# MTC4 (Maintenance of telomere capping protein 4), Saccharomyces cerevisiae

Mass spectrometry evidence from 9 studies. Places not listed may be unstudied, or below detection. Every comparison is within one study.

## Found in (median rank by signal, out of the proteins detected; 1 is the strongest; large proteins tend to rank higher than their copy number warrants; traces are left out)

- cultured cells	rank 2300 of 3600 (2 studies, 2200 to 2400)

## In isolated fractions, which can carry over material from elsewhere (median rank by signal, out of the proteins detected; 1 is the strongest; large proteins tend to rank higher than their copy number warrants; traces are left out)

- cultured cells, ER membranes, Rtn1 immunoisolation	rank 260 of 1600 (1 study)
- cultured cells, ER membranes, Elo3 immunoisolation	rank 510 of 2100 (1 study)
- cultured cells, carbonate-washed membranes	rank 770 of 2900 (1 study)

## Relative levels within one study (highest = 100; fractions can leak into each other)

- fractions of cultured cells: ER membranes, Rtn1 immunoisolation 100, carbonate-washed membranes 20, crude membranes 8, whole 5

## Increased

- spe1 deletion vs wild type, both under 6 h nitrogen starvation [Saccharomyces cerevisiae BY4741 yeast cells]: 7.3× (n=4)
- desiccated and rehydrated soluble fraction vs total lysate [clarified lysate of Saccharomyces cerevisiae BY4742 cells from log-phase culture]: 2.1× (n=3)

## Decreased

- Zeocin vs untreated, in wild-type cells [chromatin fraction of alpha-factor G1-arrested Saccharomyces cerevisiae cells]: 1.6× (n=3)

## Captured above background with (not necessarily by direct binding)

- Pex3-TurboID pull-down vs control without TurboID, both with 100 µM biotin for 3 h [streptavidin pull-downs from Saccharomyces cerevisiae cells overexpressing Pex3 under the TEF1 promoter, grown in YPAD with biotin]: quantified only in Pex3-TurboID (n=3)

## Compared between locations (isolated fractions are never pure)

- Elo3-isolated ER membranes vs whole cell lysate [Saccharomyces cerevisiae cells expressing Elo3 bait grown in SCD complete medium]: 12× higher (n=3)
- Rtn1-isolated ER membranes vs whole cell lysate [Saccharomyces cerevisiae cells expressing Rtn1 bait grown in SCD complete medium]: 14× higher (n=3)

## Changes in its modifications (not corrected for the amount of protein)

- S403 phosphorylation (P38335): nitrogen starvation vs exponential growth, wild type [Saccharomyces cerevisiae wild-type cells grown in synthetic dextrose complete medium]: 4.6× higher (n=6)
- S411 phosphorylation (P38335): nitrogen starvation vs exponential growth, wild type [Saccharomyces cerevisiae wild-type cells grown in synthetic dextrose complete medium]: 2× higher (n=6)
- S481 phosphorylation (P38335): nitrogen starvation vs exponential growth, wild type [Saccharomyces cerevisiae wild-type cells grown in synthetic dextrose complete medium]: 1.7× lower (n=6)
- S69 phosphorylation (P38335): nitrogen starvation vs exponential growth, wild type [Saccharomyces cerevisiae wild-type cells grown in synthetic dextrose complete medium]: 4.3× higher (n=6)
- S85 phosphorylation (P38335): heat shock vs exponential growth, both untreated [Saccharomyces cerevisiae cells grown in SD medium]: quantified only in heat shock untreated (n=3)
- T257 phosphorylation (P38335): nitrogen starvation vs exponential growth, wild type [Saccharomyces cerevisiae wild-type cells grown in synthetic dextrose complete medium]: 2.3× lower (n=6)
- T282 phosphorylation (P38335): rim15 deletion vs wild type, both treated with rapamycin for 1 h [Saccharomyces cerevisiae cells grown in synthetic dextrose complete medium]: 2.7× higher (n=3)
- T282 phosphorylation (P38335): 8 days of starvation vs exponential growth, both untreated [Saccharomyces cerevisiae cells grown in SD medium]: 2.1× higher (n=3)
- T283 phosphorylation (P38335): nitrogen starvation vs exponential growth, wild type [Saccharomyces cerevisiae wild-type cells grown in synthetic dextrose complete medium]: 1.8× lower (n=6)
- T389 phosphorylation (P38335): nitrogen starvation vs exponential growth, wild type [Saccharomyces cerevisiae wild-type cells grown in synthetic dextrose complete medium]: 1.6× lower (n=6)
- T401 phosphorylation (P38335): nitrogen starvation vs exponential growth, wild type [Saccharomyces cerevisiae wild-type cells grown in synthetic dextrose complete medium]: 2.8× higher (n=6)